## emr-1 – Emerin homolog 1 in Caenorhabditis elegans

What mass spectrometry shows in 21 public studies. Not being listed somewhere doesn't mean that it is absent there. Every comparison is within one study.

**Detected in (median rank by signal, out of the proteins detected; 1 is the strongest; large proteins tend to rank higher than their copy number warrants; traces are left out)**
L4 larva [rank 1500 of 6000 (1 study)]
gonad [rank 1100 of 2500 (1 study)]
whole organism [rank 1700 of 4100 (6 studies, 920 to 2100)]
whole body [rank 2100 of 5200 (6 studies, 1100 to 3300)]
larva [rank 1800 of 3300 (1 study)]
dauer larva [rank 1900 of 3100 (1 study)]
whole animal [rank 2500 of 5200 (2 studies, 2100 to 2900)]
young adult [rank 2800 of 5400 (1 study)]

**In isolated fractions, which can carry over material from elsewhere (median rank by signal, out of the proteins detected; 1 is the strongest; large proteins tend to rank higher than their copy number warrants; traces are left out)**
L4 larva, mitochondria [rank 940 of 5900 (1 study)]

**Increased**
adult day 10 vs adult day 1 [single whole adult Caenorhabditis elegans worms]: quantified only in Day 10 (n=10)
adult day 5 vs adult day 1 [single whole adult Caenorhabditis elegans worms]: quantified only in Day 5 (n=11)
adult day 10 vs adult day 5 [single whole adult Caenorhabditis elegans worms]: 2.2-fold (n=10)
day 5 vs day 1 of adulthood, wild type [whole adult C. elegans worms]: 1.5-fold (n=4)
day 15 vs day 1 of adulthood, wild type [whole adult C. elegans worms]: 2.1-fold (n=4)

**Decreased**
day 6 vs day 0, wild type [insoluble protein aggregates from Caenorhabditis elegans]: quantified only in wt D0 (n=3)
added Sip1 vs no added chaperone [insoluble fraction of lysate from non-synchronized hsp-17 deletion Caenorhabditis elegans heated at 37 °C]: 2.1-fold (n=4)

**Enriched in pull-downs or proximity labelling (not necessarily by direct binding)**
SUTU-7::TurboID pull-down vs SEC-61.B TurboID control [streptavidin pull-downs of biotinylated proteins from whole L4/young adult Caenorhabditis elegans MP3 strain]: 2.1-fold (n=3)
SUTU-7::TurboID pull-down in maco-1 mutant vs SEC-61.B TurboID control [streptavidin pull-downs of biotinylated proteins from whole L4/young adult Caenorhabditis elegans MP3 strain]: 2.2-fold (n=3)

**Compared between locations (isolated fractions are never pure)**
gonad vs intestine, single-worm tissue [Caenorhabditis elegans]: 5.4-fold higher (n=6)
gonad vs intestine, tissue pooled from five worms [Caenorhabditis elegans]: 3-fold higher (n=4)